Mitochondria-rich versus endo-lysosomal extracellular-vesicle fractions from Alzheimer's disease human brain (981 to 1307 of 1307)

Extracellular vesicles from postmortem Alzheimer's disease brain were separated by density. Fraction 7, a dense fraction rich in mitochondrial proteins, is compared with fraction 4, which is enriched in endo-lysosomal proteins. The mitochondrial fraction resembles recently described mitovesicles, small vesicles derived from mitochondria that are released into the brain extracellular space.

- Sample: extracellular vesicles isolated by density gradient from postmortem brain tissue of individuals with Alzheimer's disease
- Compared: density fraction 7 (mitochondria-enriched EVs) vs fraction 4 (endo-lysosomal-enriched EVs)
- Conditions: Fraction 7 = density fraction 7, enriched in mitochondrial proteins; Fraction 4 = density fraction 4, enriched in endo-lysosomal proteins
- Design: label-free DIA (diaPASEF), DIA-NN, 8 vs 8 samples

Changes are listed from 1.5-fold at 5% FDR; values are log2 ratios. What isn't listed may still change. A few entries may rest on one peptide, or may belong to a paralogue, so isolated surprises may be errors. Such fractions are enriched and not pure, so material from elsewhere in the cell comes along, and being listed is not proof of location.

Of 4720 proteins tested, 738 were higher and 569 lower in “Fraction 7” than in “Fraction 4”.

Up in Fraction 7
- ABCA1  +1.1, q=0.003
- GOLGA7  +1.1, q=0.02
- TMX2  +1.1, q=0.001
- DCXR  +1.1, q=0.0005
- RCN2  +1.1, q=0.0003
- QPCTL  +1.1, q=0.003
- EPB42  +1.1, q=0.02
- APMAP  +1.1, q=0.0002
- PTDSS2  +1.1, q=0.0003
- HADH  +1.0, q=0.002
- CPOX  +1.0, q=0.03
- SEC62  +1.0, q=0.0003
- COLGALT1  +1.0, q=0.02
- RPL6  +1.0, q=0.001
- GPAA1  +1.0, q=0.01
- STIM1  +1.0, q=0.0002
- GLUD1  +1.0, q=0.0007
- HSPD1  +1.0, q=0.002
- ERGIC3  +1.0, q=0.04
- MGST2  +1.0, q=0.01
- CRYZ  +1.0, q=0.003
- STT3A  +1.0, q=0.003
- CALR  +1.0, q=6e-05
- UGGT1  +1.0, q=0.001
- ERLEC1  +1.0, q=0.001
- JAGN1  +1.0, q=0.04
- FMNL1/FMNL2  +1.0, q=0.003
- ACSL6  +1.0, q=0.0001
- NDP  +1.0, q=0.03
- ARSD  +1.0, q=0.03
- MPDU1  +1.0, q=0.005
- CHMP2A  +1.0, q=0.05
- VKORC1L1  +1.0, q=0.005
- TMLHE  +1.0, q=0.02
- CERS6  +1.0, q=0.0003
- PDIA3  +1.0, q=0.0001
- SLC25A14  +1.0, q=0.02
- ARHGEF9/SPATA13/ARHGEF4  +1.0, q=0.009
- DHRS7B  +1.0, q=0.03
- DNAJC16  +1.0, q=0.007
- RPL7  +1.0, q=0.0005
- SEL1L  +1.0, q=0.0007
- JUP/CTNNB1  +1.0, q=0.001
- PLOD1  +1.0, q=0.03
- HAPLN1  +1.0, q=0.003
- TMED5  +1.0, q=0.002
- MEST  +1.0, q=0.02
- STT3B  +1.0, q=0.0005
- PEF1  +1.0, q=0.004
- TINAGL1  +1.0, q=0.03
- RACK1  +1.0, q=0.002
- SCD5  +1.0, q=0.007
- SPCS3  +1.0, q=0.001
- FAAH  +1.0, q=0.001
- HSP90B1  +1.0, q=8e-05
- ERO1A  +1.0, q=0.001
- NCEH1  +1.0, q=0.0001
- SLC1A3/SLC1A6  +1.0, q=0.0009
- NOMO3/NOMO1/NOMO2  +1.0, q=0.002
- GDPD1  +1.0, q=0.001
- PDF  +1.0, q=0.02
- TRIP12  +1.0, q=0.04
- GFER  +1.0, q=0.02
- DNAJC10  +1.0, q=0.003
- ALDH3A2  +1.0, q=0.0002
- MYOZ2  +1.0, q=0.01
- EMC7  +1.0, q=0.03
- TMBIM1  +1.0, q=0.01
- FH  +1.0, q=0.0004
- RPL35A  +1.0, q=0.003
- KYAT3  +1.0, q=0.005
- ATP1B2  +1.0, q=0.0003
- DPM1  +0.9, q=0.001
- GRIA3  +0.9, q=0.0006
- HIBCH  +0.9, q=0.0006
- CFH  +0.9, q=0.04
- CHID1  +0.9, q=0.0008
- LAMC1  +0.9, q=0.005
- ERGIC1  +0.9, q=0.0008
- VTN  +0.9, q=0.02
- P4HB  +0.9, q=0.0009
- MLEC  +0.9, q=0.003
- GRIA4  +0.9, q=0.02
- ETFB  +0.9, q=0.01
- TMED2  +0.9, q=0.002
- DPY19L3  +0.9, q=0.01
- TMED10  +0.9, q=0.0003
- TM2D1  +0.9, q=0.05
- KDSR  +0.9, q=0.0005
- SUMF2  +0.9, q=0.002
- NUDT16L1  +0.9, q=0.02
- COPA  +0.9, q=0.005
- HYOU1  +0.9, q=0.0004
- PRDX4  +0.9, q=0.001
- ERP44  +0.9, q=0.0008
- HINT2  +0.9, q=0.02
- TMED9  +0.9, q=0.0006
- GPX4  +0.9, q=0.002
- SLC6A8/SLC6A12/SLC6A11/…  +0.9, q=0.002
- PCYOX1  +0.9, q=0.0003
- HTRA2  +0.9, q=0.04
- ALG12  +0.9, q=0.04
- ACADSB  +0.9, q=0.007
- CRELD1  +0.9, q=0.02
- RABL2A/RABL2B  +0.9, q=0.04
- HACL1  +0.9, q=0.02
- AGFG2  +0.9, q=0.03
- DUT  +0.9, q=0.02
- HIP1  +0.9, q=0.04
- GRIA2  +0.9, q=0.0004
- ERMP1  +0.9, q=0.002
- UBASH3B  +0.9, q=0.01
- CACNG7  +0.9, q=0.01
- POFUT1  +0.9, q=0.01
- GABRA5  +0.9, q=0.003
- ABHD12  +0.9, q=0.0002
- FITM2  +0.9, q=0.03
- ACSS1  +0.8, q=0.008
- SNX18  +0.8, q=0.05
- C6orf89  +0.8, q=0.04
- PRKCSH  +0.8, q=0.0003
- ACOT2/ACOT1  +0.8, q=0.02
- TMEM167A  +0.8, q=0.009
- ETFA  +0.8, q=0.006
- ERLIN1  +0.8, q=0.003
- SLC35A3  +0.8, q=0.01
- B3GLCT  +0.8, q=0.004
- ADCYAP1R1  +0.8, q=0.002
- PITPNB  +0.8, q=0.009
- LMNA  +0.8, q=0.008
- NCLN  +0.8, q=0.002
- PDIA4  +0.8, q=0.0007
- THEM6  +0.8, q=0.005
- FKBP2  +0.8, q=0.0004
- PON2  +0.8, q=0.0007
- NEK9  +0.8, q=0.05
- FKBP10  +0.8, q=0.02
- SLC41A3  +0.8, q=0.01
- SLC33A1  +0.8, q=0.006
- HM13  +0.8, q=0.01
- FIS1  +0.8, q=0.03
- GATM  +0.8, q=0.009
- RPS2  +0.8, q=0.02
- TXNDC15  +0.8, q=0.04
- ZMPSTE24  +0.8, q=0.003
- GRIN1  +0.8, q=0.001
- TMED1  +0.8, q=0.008
- CACNG4  +0.8, q=0.02
- ABCC9  +0.8, q=0.04
- PCYOX1L  +0.8, q=0.001
- LMAN2  +0.8, q=0.003
- SRPRB  +0.8, q=0.03
- ELOVL4  +0.8, q=0.03
- ILVBL  +0.8, q=0.005
- DECR1  +0.7, q=0.002
- SRP9  +0.7, q=0.006
- MYDGF  +0.7, q=0.03
- PPA2  +0.7, q=0.02
- HSPA5  +0.7, q=0.002
- ILK  +0.7, q=0.01
- TMED4  +0.7, q=0.009
- LMF1  +0.7, q=0.009
- RMDN1  +0.7, q=0.04
- ENDOD1  +0.7, q=0.003
- RPL5  +0.7, q=0.009
- TMEM38A  +0.7, q=0.01
- SIGMAR1  +0.7, q=0.01
- CNIH2  +0.7, q=0.02
- GANAB  +0.7, q=0.001
- EPB41L5  +0.7, q=0.009
- CDIPT  +0.7, q=0.002
- POGLUT1  +0.7, q=0.02
- APCS  +0.7, q=0.007
- TRIM47  +0.7, q=0.05
- ATP13A1  +0.7, q=0.04
- RCN1  +0.7, q=0.002
- CEPT1  +0.7, q=0.008
- WFS1  +0.7, q=0.04
- GET1  +0.7, q=0.007
- LRPAP1  +0.7, q=0.005
- DAAM2  +0.7, q=0.007
- MOGS  +0.7, q=0.002
- VCL  +0.7, q=0.03
- SELENOT  +0.7, q=0.002
- MESD  +0.7, q=0.003
- TECR  +0.7, q=0.008
- RPL18A  +0.7, q=0.02
- PLPP1  +0.7, q=0.008
- MYO1D  +0.7, q=0.02
- CANX  +0.7, q=0.0009
- ELMOD1  +0.7, q=0.05
- NENF  +0.7, q=0.03
- ABHD16A  +0.7, q=0.02
- WBP2  +0.7, q=0.03
- DERL1  +0.7, q=0.04
- TMEM205  +0.7, q=0.03
- CTNNB1  +0.7, q=0.006
- RPS15A  +0.7, q=0.04
- MBOAT7  +0.7, q=0.006
- GABRB1/GABRB3/GABRB2  +0.7, q=0.01
- MYH14  +0.7, q=0.01
- PELO  +0.7, q=0.04
- CTDNEP1  +0.7, q=0.04
- PPIB  +0.6, q=0.003
- ANO10  +0.6, q=0.02
- RER1  +0.6, q=0.02
- HSPA13  +0.6, q=0.008
- COL6A3  +0.6, q=0.03
- GTDC1  +0.6, q=0.04
- DHRS7  +0.6, q=0.004
- PPP1R9B  +0.6, q=0.03
- CYB5R3  +0.6, q=0.04
- CYB5B  +0.6, q=0.006
- LMAN1  +0.6, q=0.04
- CBL  +0.6, q=0.01
- TOR1A  +0.6, q=0.004
- RHOT1  +0.6, q=0.04
- DOCK4  +0.6, q=0.01
- SLC14A1  +0.6, q=0.01
- APLNR  +0.6, q=0.02
- GRIN2B  +0.6, q=0.03
- PRDX5  +0.6, q=0.003
- LSS  +0.6, q=0.02
- ANO6  +0.6, q=0.002
- TMX4  +0.6, q=0.003
- MAP4K4/MINK1/TNIK  +0.6, q=0.01
- ATP2A2  +0.6, q=0.006
- HSD17B12  +0.6, q=0.02
- TMED7  +0.6, q=0.01
- UPF1  +0.6, q=0.05
- TBC1D15  +0.6, q=0.04
- DLGAP1  +0.6, q=0.02

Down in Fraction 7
- STXBP5  -0.7, q=0.003
- ITGAX  -0.7, q=0.005
- PGM2L1  -0.7, q=0.003
- RABL6  -0.7, q=0.002
- NDRG3  -0.7, q=0.002
- EIF2S1  -0.7, q=0.02
- SNAP23  -0.7, q=0.005
- ASPA  -0.7, q=0.02
- SEZ6L2  -0.7, q=0.004
- GMPR2  -0.7, q=0.006
- PRDX1  -0.7, q=0.003
- NPTXR  -0.7, q=0.03
- STX2  -0.7, q=0.02
- SLC2A5  -0.7, q=0.004
- L1CAM  -0.7, q=0.01
- MAPRE3  -0.7, q=0.002
- SELENBP1  -0.7, q=0.006
- GNAI3  -0.7, q=0.002
- NAE1  -0.7, q=0.008
- TSR2  -0.7, q=0.02
- C1QL3  -0.7, q=0.02
- PLXNA1  -0.7, q=0.008
- LGALS1  -0.7, q=0.01
- WASL  -0.7, q=0.03
- EPHA4  -0.7, q=0.006
- DDT  -0.7, q=0.003
- DPYSL4  -0.7, q=0.002
- RAB3C  -0.7, q=0.004
- PTPN11  -0.7, q=0.001
- APOB  -0.7, q=0.03
- FGF1  -0.7, q=0.04
- SYN2  -0.7, q=0.0007
- NME1/NME2  -0.7, q=0.01
- ACYP2  -0.7, q=0.004
- NT5E  -0.7, q=0.009
- UBE2I  -0.7, q=0.04
- ELAPOR1  -0.7, q=0.05
- PRDX2  -0.7, q=0.002
- UBE2N  -0.7, q=0.01
- ADH5  -0.7, q=0.009
- SH3BGRL  -0.7, q=0.03
- PEPD  -0.7, q=0.005
- OMG  -0.7, q=0.02
- GRK2  -0.7, q=0.03
- HBA1  -0.7, q=0.004
- CD59  -0.6, q=0.002
- GNAI2  -0.6, q=0.002
- CDC42  -0.6, q=0.05
- ABCA5  -0.6, q=0.03
- DPYSL2  -0.6, q=0.003
- RAB35  -0.6, q=0.001
- RDX  -0.6, q=0.003
- DDAH2  -0.6, q=0.005
- RASAL1  -0.6, q=0.005
- GAA  -0.6, q=0.02
- MAP1B  -0.6, q=0.0007
- TWF1  -0.6, q=0.04
- ENO1/ENO2/ENO3  -0.6, q=0.04
- PAK2  -0.6, q=0.03
- CA2  -0.6, q=0.002
- RAB18  -0.6, q=0.01
- CAPZA1  -0.6, q=0.01
- CCT3  -0.6, q=0.006
- DYNLRB1  -0.6, q=0.01
- VSNL1  -0.6, q=0.003
- PIP4P1  -0.6, q=0.05
- FTH1  -0.6, q=0.004
- PPP5C  -0.6, q=0.05
- NEO1  -0.6, q=0.03
- PMP2  -0.6, q=0.02
- GLOD4  -0.6, q=0.02
- BLVRA  -0.6, q=0.01
- XPNPEP1  -0.6, q=0.04
- HSPH1  -0.6, q=0.009
- NAPG  -0.6, q=0.003
- TMEM132A  -0.6, q=0.03
- ST13  -0.6, q=0.006
- GNPDA1/GNPDA2  -0.6, q=0.02
- NARS1  -0.6, q=0.01
- TPPP  -0.6, q=0.004
- SIRT2  -0.6, q=0.04
- CA1  -0.6, q=0.009
- ANXA4  -0.6, q=0.03
- CDC37  -0.6, q=0.004
- NIT2  -0.6, q=0.03
- TSPAN2  -0.6, q=0.04
- SERPINB6  -0.6, q=0.02
- ARPC5L  -0.6, q=0.01
- GYG1  -0.6, q=0.01
- DAG1  -0.6, q=0.04
- BAIAP2  -0.6, q=0.01
- RAB1A/RAB1B  -0.6, q=0.007
- CYBB  -0.6, q=0.03
- PRMT5  -0.6, q=0.03
- GRB2  -0.6, q=0.01